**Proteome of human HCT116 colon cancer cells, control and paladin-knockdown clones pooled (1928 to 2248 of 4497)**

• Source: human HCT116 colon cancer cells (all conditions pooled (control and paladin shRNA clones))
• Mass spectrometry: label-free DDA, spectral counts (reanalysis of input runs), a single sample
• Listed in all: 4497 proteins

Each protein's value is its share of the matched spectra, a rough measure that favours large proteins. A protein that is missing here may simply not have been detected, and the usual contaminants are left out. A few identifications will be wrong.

ATP synthase peripheral stalk subunit F6, mitochondrial (ATP5PF): 0.013%; Mitogen-activated protein kinase kinase kinase kinase 4 (MAP4K4): 0.013%; Tripartite motif-containing protein 72 (TRIM72): 0.013%; Uridine-cytidine kinase 2 (UCK2): 0.013%; RalBP1-associated Eps domain-containing protein 1 (REPS1): 0.013%; UV excision repair protein RAD23 homolog A (RAD23A): 0.013%; TRPM8 channel-associated factor 1 (TCAF1): 0.013%; Crooked neck-like protein 1 (CRNKL1): 0.013%; Atlastin-2 (ATL2): 0.013%; N(G),N(G)-dimethylarginine dimethylaminohydrolase 1 (DDAH1): 0.013%; Transcription initiation factor IIB (GTF2B): 0.013%; DnaJ homolog subfamily C member 11 (DNAJC11): 0.013%; ATP-dependent DNA/RNA helicase DHX36 (DHX36): 0.013%; DCN1-like protein 1 (DCUN1D1): 0.013%; Polycomb protein SUZ12 (SUZ12): 0.013%; Glutamate--cysteine ligase regulatory subunit (GCLM): 0.013%; Sorting nexin-9 (SNX9): 0.013%; Ras-related protein Rab-35 (RAB35): 0.013%; Density-regulated protein (DENR): 0.013%; Small ribosomal subunit protein uS7m (MRPS7): 0.013%; Kanadaptin (SLC4A1AP): 0.013%.
Transcription factor A, mitochondrial (TFAM): 0.013%; Microfibrillar-associated protein 1 (MFAP1): 0.013%; Proteasome inhibitor PI31 subunit (PSMF1): 0.013%; Exportin-4 (XPO4): 0.013%; DnaJ homolog subfamily C member 13 (DNAJC13): 0.013%; c-Myc-binding protein (MYCBP): 0.013%; Zinc finger protein 512 (ZNF512): 0.013%; 60S ribosomal export protein NMD3 (NMD3): 0.013%; Telomeric repeat-binding factor 2-interacting protein 1 (TERF2IP): 0.013%; Neurochondrin (NCDN): 0.013%; Translation initiation factor eIF2B subunit gamma (EIF2B3): 0.013%; NIF3-like protein 1 (NIF3L1): 0.013%; WD repeat-containing protein 11 (WDR11): 0.013%; NEDD8-activating enzyme E1 catalytic subunit (UBA3): 0.013%; Mitochondrial adenyl nucleotide antiporter SLC25A24 (SLC25A24): 0.013%; Zyxin (ZYX): 0.013%; NADH dehydrogenase [ubiquinone] flavoprotein 2, mitochondrial (NDUFV2): 0.013%; E3 ubiquitin-protein ligase UBR5 (UBR5): 0.013%; Uroporphyrinogen decarboxylase (UROD): 0.013%; Testis-expressed protein 10 (TEX10): 0.013%; Abl interactor 1 (ABI1): 0.013%.
SH2 domain-containing protein 4A (SH2D4A): 0.013%; Ras-related protein Rab-8A (RAB8A): 0.013%; DNA-directed RNA polymerases I, II, and III subunit RPABC3 (POLR2H): 0.013%; LRP chaperone MESD (MESD): 0.013%; RNA-binding protein 42 (RBM42): 0.013%; COP9 signalosome complex subunit 8 (COPS8): 0.013%; Protein MIX23 (MIX23): 0.013%; NADH dehydrogenase [ubiquinone] 1 alpha subcomplex subunit 5 (NDUFA5): 0.013%; Sorting nexin-27 (SNX27): 0.013%; Peptidyl-prolyl cis-trans isomerase FKBP10 (FKBP10): 0.013%; Cdc42-interacting protein 4 (TRIP10): 0.013%; Xaa-Pro aminopeptidase 3 (XPNPEP3): 0.013%; Glutathione S-transferase kappa 1 (GSTK1): 0.013%; Negative elongation factor C/D (NELFCD): 0.013%; Syntaxin-12 (STX12): 0.013%; Ras-related protein Rab-6A (RAB6A): 0.013%; Echinoderm microtubule-associated protein-like 2 (EML2): 0.013%; NADH-ubiquinone oxidoreductase chain 4 (MT-ND4): 0.013%; Protein BUD31 homolog (BUD31): 0.013%; Chromobox protein homolog 1 (CBX1): 0.013%; Versican core protein (VCAN): 0.013%.
NF-X1-type zinc finger protein NFXL1 (NFXL1): 0.013%; DNA-directed RNA polymerase I subunit RPA2 (POLR1B): 0.013%; Synaptophysin-like protein 1 (SYPL1): 0.013%; Dynein light chain Tctex-type 1 (DYNLT1): 0.013%; Small ribosomal subunit protein eS25 (RPS25): 0.013%; Cutaneous T-cell lymphoma-associated antigen 5 (CTAGE5): 0.013%; Tubulin alpha-4A chain (TUBA4A): 0.013%; Prolyl 4-hydroxylase subunit alpha-2 (P4HA2): 0.013%; Eukaryotic translation initiation factor 1A, X-chromosomal (EIF1AX): 0.013%; Metaxin-1 (MTX1): 0.013%; N-terminal Xaa-Pro-Lys N-methyltransferase 1 (NTMT1): 0.013%; SWI/SNF-related matrix-associated actin-dependent regulator of chromatin subfamily D member 1 (SMARCD1): 0.013%; Cytosolic Fe-S cluster assembly factor NUBP1 (NUBP1): 0.013%; Eukaryotic translation initiation factor 4E type 2 (EIF4E2): 0.013%; Large ribosomal subunit protein eL36 (RPL36): 0.013%; Rho guanine nucleotide exchange factor 2 (ARHGEF2): 0.013%; Ubiquitin conjugation factor E4 B (UBE4B): 0.013%; Serine/threonine-protein kinase WNK1 (WNK1): 0.013%; Splicing factor 3B subunit 5 (SF3B5): 0.013%; WD repeat-containing protein 82 (WDR82): 0.013%; Nuclear pore glycoprotein p62 (NUP62): 0.013%.
Zinc finger protein ZPR1 (ZPR1): 0.013%; Large ribosomal subunit protein bL19m (MRPL19): 0.013%; Cytosolic iron-sulfur assembly component 2B (CIAO2B): 0.013%; Plexin-B2 (PLXNB2): 0.013%; ADP-ribosylation factor GTPase-activating protein 1 (ARFGAP1): 0.013%; Large ribosomal subunit protein uL15m (MRPL15): 0.013%; Syntaxin-7 (STX7): 0.012%; Fanconi anemia group D2 protein (FANCD2): 0.012%; General transcription and DNA repair factor IIH helicase subunit XPD (ERCC2): 0.012%; Palmitoyl-protein thioesterase 1 (PPT1): 0.012%; Serine/threonine-protein phosphatase 6 regulatory subunit 1 (PPP6R1): 0.012%; DNA polymerase delta subunit 2 (POLD2): 0.012%; Dolichol-phosphate mannosyltransferase (DPM1): 0.012%; Large ribosomal subunit protein uL3m (MRPL3): 0.012%; Threonylcarbamoyl-AMP synthase (YRDC): 0.012%; Cytokine receptor-like factor 3 (CRLF3): 0.012%; Neuroguidin (NGDN): 0.012%; Protein PBDC1 (PBDC1): 0.012%; Phosphopantothenate--cysteine ligase (PPCS): 0.012%; Protein AAR2 homolog (AAR2): 0.012%; Enhancer of mRNA-decapping protein 3 (EDC3): 0.012%.
Suppressor of SWI4 1 homolog (PPAN): 0.012%; Protein MAK16 homolog (MAK16): 0.012%; Cysteine and glycine-rich protein 1 (CSRP1): 0.012%; DNA polymerase delta catalytic subunit (POLD1): 0.012%; Ribonuclease P protein subunit p30 (RPP30): 0.012%; Activated RNA polymerase II transcriptional coactivator p15 (SUB1): 0.012%; Kynurenine--oxoglutarate transaminase 3 (KYAT3): 0.012%; Copper homeostasis protein cutC homolog (CUTC): 0.012%; sn-1-specific diacylglycerol lipase ABHD11 (ABHD11): 0.012%; Rho-associated protein kinase 1 (ROCK1): 0.012%; Hippocalcin-like protein 1 (HPCAL1): 0.012%; Profilin (PFN2): 0.012%; Eukaryotic translation elongation factor 1 epsilon-1 (EEF1E1): 0.012%; Ubiquitin-conjugating enzyme E2 C (UBE2C): 0.012%; Tyrosine-protein kinase Yes (YES1): 0.012%; Mediator of RNA polymerase II transcription subunit 23 (MED23): 0.012%; Guanine nucleotide-exchange factor SEC12 (PREB): 0.012%; Retinaldehyde dehydrogenase 3 (ALDH1A3): 0.012%; Phosphoenolpyruvate carboxykinase [GTP], mitochondrial (PCK2): 0.012%; rRNA methyltransferase 3, mitochondrial (MRM3): 0.012%; Serine/threonine-protein phosphatase 2A activator (PTPA): 0.012%.
Lysophosphatidylcholine acyltransferase 1 (LPCAT1): 0.012%; Acyl-protein thioesterase 1 (LYPLA1): 0.012%; Ubiquilin-2 (UBQLN2): 0.012%; Ribose-phosphate pyrophosphokinase 1 (PRPS1): 0.012%; Membrane-associated progesterone receptor component 2 (PGRMC2): 0.012%; TBC1 domain family member 4 (TBC1D4): 0.012%; Phosphoinositide 3-kinase regulatory subunit 4 (PIK3R4): 0.012%; HLA class I histocompatibility antigen, C alpha chain (HLA-C): 0.012%; Ribosome biogenesis protein SLX9 homolog (SLX9): 0.012%; Exosome complex component RRP46 (EXOSC5): 0.012%; Protein phosphatase 1A (PPM1A): 0.012%; Ubiquitin carboxyl-terminal hydrolase 36 (USP36): 0.012%; Small COPII coat GTPase SAR1A (SAR1A): 0.012%; Peroxisomal membrane protein PEX14 (PEX14): 0.012%; Probable cytosolic iron-sulfur protein assembly protein CIAO1 (CIAO1): 0.012%; Kinesin-like protein KIF22 (KIF22): 0.012%; Gamma-taxilin (TXLNG): 0.012%; p21-activated protein kinase-interacting protein 1 (PAK1IP1): 0.012%; THO complex subunit 3 (THOC3): 0.012%; THO complex subunit 6 (THOC6): 0.012%; Aspartate--tRNA ligase, mitochondrial (DARS2): 0.012%.
Receptor-interacting serine/threonine-protein kinase 1 (RIPK1): 0.012%; Dickkopf-related protein 1 (DKK1): 0.012%; Serpin B5 (SERPINB5): 0.012%; Pirin (PIR): 0.012%; RNA-binding protein 12B (RBM12B): 0.012%; Large ribosomal subunit protein uL29m (MRPL47): 0.012%; DNA-directed RNA polymerase II subunit RPB7 (POLR2G): 0.012%; 60S ribosomal protein L32 (RPL32): 0.012%; Exosome complex component RRP45 (EXOSC9): 0.012%; Damage-control phosphatase ARMT1 (ARMT1): 0.012%; E3 ubiquitin-protein ligase TRIM33 (TRIM33): 0.012%; Protein kinase C and casein kinase substrate in neurons protein 3 (PACSIN3): 0.012%; Probable RNA-binding protein 19 (RBM19): 0.012%; Set1/Ash2 histone methyltransferase complex subunit ASH2 (ASH2L): 0.012%; V-type proton ATPase subunit H (ATP6V1H): 0.012%; Microsomal glutathione S-transferase 1 (MGST1): 0.012%; Thioredoxin domain-containing protein 17 (TXNDC17): 0.012%; Pyridoxal phosphate homeostasis protein (PLPBP): 0.012%; Cytochrome c oxidase subunit 6C (COX6C): 0.012%; Interferon-inducible double-stranded RNA-dependent protein kinase activator A (PRKRA): 0.012%; Tripeptidyl-peptidase 1 (TPP1): 0.012%.
TBC1 domain family member 15 (TBC1D15): 0.012%; Cytosolic Fe-S cluster assembly factor NUBP2 (NUBP2): 0.012%; Nucleoporin NUP35 (NUP35): 0.012%; Succinate dehydrogenase [ubiquinone] iron-sulfur subunit, mitochondrial (SDHB): 0.012%; Apolipoprotein E (APOE): 0.012%; Synaptobrevin homolog YKT6 (YKT6): 0.012%; Ras-related protein Rab-5A (RAB5A): 0.012%; Phosphomannomutase 2 (PMM2): 0.012%; Anaphase-promoting complex subunit 1 (ANAPC1): 0.012%; Syntaxin-binding protein 1 (STXBP1): 0.012%; DNA-directed RNA polymerase I subunit RPA49 (POLR1E): 0.012%; TIP41-like protein (TIPRL): 0.012%; Zinc finger Ran-binding domain-containing protein 2 (ZRANB2): 0.012%; Sister chromatid cohesion protein PDS5 homolog B (PDS5B): 0.012%; Glycogen synthase kinase-3 alpha (GSK3A): 0.012%; Alpha-globin transcription factor CP2 (TFCP2): 0.012%; Elongin-B (ELOB): 0.012%; HEAT repeat-containing protein 3 (HEATR3): 0.012%; Deoxyhypusine hydroxylase (DOHH): 0.012%; COP9 signalosome complex subunit 7a (COPS7A): 0.012%; Cysteine desulfurase (NFS1): 0.012%.
Ribose-5-phosphate isomerase (RPIA): 0.012%; Arf-GAP domain and FG repeat-containing protein 1 (AGFG1): 0.012%; Sorting nexin-17 (SNX17): 0.012%; DNA-directed RNA polymerase II subunit RPB9 (POLR2I): 0.012%; Actin-related protein 10 (ACTR10): 0.012%; Ran-binding protein 9 (RANBP9): 0.012%; Glutathione S-transferase LANCL1 (LANCL1): 0.012%; Dihydroxyacetone phosphate acyltransferase (GNPAT): 0.012%; ATP synthase F(1) complex subunit delta, mitochondrial (ATP5F1D): 0.012%; Dolichyl-phosphate beta-glucosyltransferase (ALG5): 0.012%; Signal peptide peptidase (HM13): 0.012%; Guanine nucleotide-binding protein subunit alpha-11 (GNA11): 0.012%; Protein farnesyltransferase/geranylgeranyltransferase type-1 subunit alpha (FNTA): 0.012%; BUB3-interacting and GLEBS motif-containing protein ZNF207 (ZNF207): 0.012%; Protein DDI1 homolog 2 (DDI2): 0.011%; Golgi to ER traffic protein 4 homolog (GET4): 0.011%; Uncharacterized protein KIAA2013 (KIAA2013): 0.011%; DNA primase small subunit (PRIM1): 0.011%; Poly(A) RNA polymerase, mitochondrial (MTPAP): 0.011%; Importin-8 (IPO8): 0.011%; Phosphatidylinositol 5-phosphate 4-kinase type-2 alpha (PIP4K2A): 0.011%.
Casein kinase I isoform delta (CSNK1D): 0.011%; Serine/threonine-protein kinase N1 (PKN1): 0.011%; rRNA-processing protein UTP23 homolog (UTP23): 0.011%; U3 small nucleolar RNA-associated protein 25 homolog (UTP25): 0.011%; Vacuolar protein sorting-associated protein 28 homolog (VPS28): 0.011%; Transcriptional regulator QRICH1 (QRICH1): 0.011%; Proteasome activator complex subunit 4 (PSME4): 0.011%; Methyltransferase-like protein 13 (METTL13): 0.011%; PDZ domain-containing protein GIPC1 (GIPC1): 0.011%; Coiled-coil domain-containing protein 86 (CCDC86): 0.011%; Transcriptional repressor protein YY1 (YY1): 0.011%; Aldehyde dehydrogenase family 16 member A1 (ALDH16A1): 0.011%; ATP synthase F(0) complex subunit g, mitochondrial (ATP5MG): 0.011%; Exosome complex component RRP41 (EXOSC4): 0.011%; Sodium/potassium-transporting ATPase subunit beta-3 (ATP1B3): 0.011%; Squalene synthase (FDFT1): 0.011%; Enoyl-CoA delta isomerase 1, mitochondrial (ECI1): 0.011%; Proteasome assembly chaperone 1 (PSMG1): 0.011%; Clathrin light chain A (CLTA): 0.011%; CDK5 regulatory subunit-associated protein 3 (CDK5RAP3): 0.011%; SURP and G-patch domain-containing protein 2 (SUGP2): 0.011%.
Protein PRRC1 (PRRC1): 0.011%; H/ACA ribonucleoprotein complex subunit 2 (NHP2): 0.011%; Heat shock factor-binding protein 1 (HSBP1): 0.011%; Actin-related protein 2/3 complex subunit 3 (ARPC3): 0.011%; Cell division cycle protein 27 homolog (CDC27): 0.011%; Actin-related protein 2/3 complex subunit 5 (ARPC5): 0.011%; NADH dehydrogenase [ubiquinone] iron-sulfur protein 6, mitochondrial (NDUFS6): 0.011%; ER lumen protein-retaining receptor 1 (KDELR1): 0.011%; Core-binding factor subunit beta (CBFB): 0.011%; Nuclear receptor 2C2-associated protein (NR2C2AP): 0.011%; 60S ribosomal protein L22-like 1 (RPL22L1): 0.011%; Monocarboxylate transporter 4 (SLC16A3): 0.011%; Protein SAAL1 (SAAL1): 0.011%; Protein transport protein Sec24D (SEC24D): 0.011%; LanC-like protein 2 (LANCL2): 0.011%; Proteasome assembly chaperone 2 (PSMG2): 0.011%; Telomerase RNA component interacting RNase (TRIR): 0.011%; Lipolysis-stimulated lipoprotein receptor (LSR): 0.011%; Serine palmitoyltransferase 1 (SPTLC1): 0.011%; Tyrosine-protein phosphatase non-receptor type 23 (PTPN23): 0.011%; CUB domain-containing protein 1 (CDCP1): 0.011%.
Sorting nexin-3 (SNX3): 0.011%; Small ribosomal subunit protein uS14 (RPS29): 0.011%; DnaJ homolog subfamily B member 4 (DNAJB4): 0.011%; Vesicle-trafficking protein SEC22b (SEC22B): 0.011%; Cytochrome c oxidase subunit 5A, mitochondrial (COX5A): 0.011%; Survival motor neuron protein (SMN1): 0.011%; Dual specificity protein phosphatase 9 (DUSP9): 0.011%; Exosome complex component RRP43 (EXOSC8): 0.011%; Spermatogenesis-associated serine-rich protein 2 (SPATS2): 0.011%; DNA-directed RNA polymerases I and III subunit RPAC2 (POLR1D): 0.011%; Putative protein-lysine deacylase ABHD14B (ABHD14B): 0.011%; Cysteine and glycine-rich protein 2 (CSRP2): 0.011%; Translocon-associated protein subunit alpha (SSR1): 0.011%; 18S rRNA (guanine-N(7))-methyltransferase (BUD23): 0.011%; Fermitin family homolog 1 (FERMT1): 0.011%; Putative divalent cation/proton antiporter TMEM165 (TMEM165): 0.011%; Rho GTPase-activating protein 18 (ARHGAP18): 0.011%; Glycogen debranching enzyme (AGL): 0.011%; GDP-L-fucose synthase (GFUS): 0.011%; Dihydroorotate dehydrogenase (quinone), mitochondrial (DHODH): 0.011%; OTU domain containing 4, isoform CRA_f (OTUD4): 0.011%.
Negative elongation factor E (NELFE): 0.011%; Ras-related protein Rab-21 (RAB21): 0.011%; Neutral amino acid transporter B(0) (SLC1A5): 0.011%; Protein NipSnap homolog 2 (NIPSNAP2): 0.011%; TELO2-interacting protein 2 (TTI2): 0.011%; Ankyrin repeat and KH domain-containing protein 1 (ANKHD1): 0.011%; NADH dehydrogenase [ubiquinone] iron-sulfur protein 8, mitochondrial (NDUFS8): 0.011%; Bromodomain adjacent to zinc finger domain protein 1A (BAZ1A): 0.011%; IST1 homolog (IST1): 0.011%; Chloride intracellular channel protein 4 (CLIC4): 0.011%; DNA-directed RNA polymerase III subunit RPC3 (POLR3C): 0.011%; Mitochondrial antiviral-signaling protein (MAVS): 0.011%; Glutaredoxin-1 (GLRX): 0.011%; DNA polymerase epsilon subunit 3 (POLE3): 0.011%; Large ribosomal subunit protein uL29 (RPL35): 0.011%; Outer mitochondrial transmembrane helix translocase (ATAD1): 0.011%; Protein FAM83H (FAM83H): 0.011%; Protein canopy homolog 3 (CNPY3): 0.011%; Partner of Y14 and mago (PYM1): 0.011%; Dual specificity mitogen-activated protein kinase kinase 4 (MAP2K4): 0.011%; UBX domain-containing protein 7 (UBXN7): 0.011%.
Holocytochrome c-type synthase (HCCS): 0.011%; Polynucleotide 5'-hydroxyl-kinase NOL9 (NOL9): 0.011%; Transcriptional repressor p66-beta (GATAD2B): 0.011%; Dual specificity mitogen-activated protein kinase kinase 1 (MAP2K1): 0.011%; Glutathione S-transferase 3, mitochondrial (MGST3): 0.011%; 2-iminobutanoate/2-iminopropanoate deaminase (RIDA): 0.011%; GTP-binding protein 1 (GTPBP1): 0.011%; Nuclear receptor-binding protein (NRBP1): 0.011%; Enoyl-CoA delta isomerase 2 (ECI2): 0.011%; Rac GTPase-activating protein 1 (RACGAP1): 0.011%; Tether containing UBX domain for GLUT4 (ASPSCR1): 0.011%; Integrin alpha-6 heavy chain (ITGA6): 0.011%; ADP/ATP translocase 3 (SLC25A6): 0.011%; Nucleolysin TIA-1 isoform p40 (TIA1): 0.011%; Cytochrome c oxidase subunit 6B1 (COX6B1): 0.011%; Acyl carrier protein, mitochondrial (NDUFAB1): 0.011%; PCNA-associated factor (PCLAF): 0.011%; Equilibrative nucleoside transporter 1 (SLC29A1): 0.011%; CDGSH iron-sulfur domain-containing protein 1 (CISD1): 0.011%; Charged multivesicular body protein 4b (CHMP4B): 0.011%; Myc box-dependent-interacting protein 1 (BIN1): 0.011%.
Kinesin-like protein KIF2C (KIF2C): 0.011%; Actin-histidine N-methyltransferase (SETD3): 0.011%; 5'-nucleotidase domain-containing protein 2 (NT5DC2): 0.011%; Zinc finger CCCH domain-containing protein 11A (ZC3H11A): 0.011%; Malonyl-CoA-acyl carrier protein transacylase, mitochondrial (MCAT): 0.011%; High mobility group nucleosome-binding domain-containing protein 5 (NSBP1): 0.011%.